Title: Parafibromin (CDC73) in Gallus gallus

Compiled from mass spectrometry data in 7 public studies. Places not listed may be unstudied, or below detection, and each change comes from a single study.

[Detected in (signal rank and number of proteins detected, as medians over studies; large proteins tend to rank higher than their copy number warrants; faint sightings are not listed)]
bursa of Fabricius (Gallus gallus with Reticuloendotheliosis virus) — #940 of 5600 (1 study)
DT40 cells — #1400 of 5100 (2 studies, 1300 to 1400)
brain — #2700 of 6300 (1 study)
midbrain — #2700 of 5800 (1 study)
liver — #3300 of 5300 (1 study)

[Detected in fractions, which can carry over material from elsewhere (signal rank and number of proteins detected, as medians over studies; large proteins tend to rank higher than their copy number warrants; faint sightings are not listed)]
DT40 cells, chromatin — #650 of 4200 (1 study)

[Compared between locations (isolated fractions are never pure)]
migrasomes (collagen) vs cell body, in Gallus gallus embryo cells: 1.6-fold lower (n=3)
migrasomes (trypsin) vs cell body, in Gallus gallus embryo cells: 2-fold lower (n=2)